Title: Gallus gallus RACGAP1 (Rac GTPase activating protein 1) [A0A1D5PRF9]

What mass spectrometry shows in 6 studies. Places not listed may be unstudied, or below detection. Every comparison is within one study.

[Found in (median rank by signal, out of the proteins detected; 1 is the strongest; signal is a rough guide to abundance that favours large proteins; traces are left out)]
- DT40 cells  no. 2200 of 5100 (2 studies, 1700 to 2600)
- bursa of Fabricius (Gallus gallus with Reticuloendotheliosis virus)  no. 3000 of 5600 (1 study)
- chondrogenic micromass culture  no. 3600 of 5900 (1 study)
- midbrain  no. 3600 of 5800 (1 study)

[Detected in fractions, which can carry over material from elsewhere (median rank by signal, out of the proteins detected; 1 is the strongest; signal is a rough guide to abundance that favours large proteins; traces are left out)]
- DT40 cells, chromatin  no. 610 of 4200 (1 study)

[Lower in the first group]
- chondrogenic micromass cultures from chicken embryonic limb bud chondroprogenitor cells | day 15 vs day 1 of chondrogenic culture | quantified only in Day 1 (n=3)
- chondrogenic micromass cultures from chicken embryonic limb bud chondroprogenitor cells | day 6 vs day 1 of chondrogenic culture | quantified only in Day 1 (n=3)

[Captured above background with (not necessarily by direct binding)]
- pull-downs of centriolar satellites from sucrose gradient fractions of chicken CEP152 knockout DT40 cells expressing PCM1-GFP | anti-GFP pull-down of PCM1-GFP vs IgG control pull-down, in CEP152 knockout cells | quantified only in anti-GFP PCM1 (n=3)

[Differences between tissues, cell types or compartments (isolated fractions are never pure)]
- Gallus gallus embryo cells | migrasomes (collagen) vs cell body | 2.5x higher (n=3)
- Gallus gallus embryo cells | migrasomes (trypsin) vs cell body | 3.3x higher (n=2)